# I79_011124, Sorting nexin-2 in Cricetulus griseus [G3HKA5]

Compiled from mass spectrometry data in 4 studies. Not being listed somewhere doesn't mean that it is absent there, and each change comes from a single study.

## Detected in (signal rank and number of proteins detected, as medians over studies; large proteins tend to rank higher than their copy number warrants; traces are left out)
CHO-K1 cells | #1100 of 4400 (3 studies, 870 to 1500)
CHO-K1GS cells | #2300 of 4700 (1 study)

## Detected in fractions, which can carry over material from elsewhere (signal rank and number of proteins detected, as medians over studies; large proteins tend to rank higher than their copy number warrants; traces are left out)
CHO cells, subcellular fractions pooled | #980 of 4600 (1 study)